**fabI (Enoyl-[acyl-carrier-protein] reductase), Rhizobium favelukesii [W6RQN3]**

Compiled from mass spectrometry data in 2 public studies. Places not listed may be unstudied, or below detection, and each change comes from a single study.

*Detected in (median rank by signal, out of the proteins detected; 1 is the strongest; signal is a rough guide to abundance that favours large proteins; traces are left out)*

- cultured cells | #200 of 3300 (1 study)

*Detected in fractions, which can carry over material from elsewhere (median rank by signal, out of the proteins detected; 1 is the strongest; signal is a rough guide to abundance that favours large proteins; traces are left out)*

- cultured cells, membranes | #67 of 2800 (1 study)
- cultured cells, cytosol | #190 of 1800 (1 study)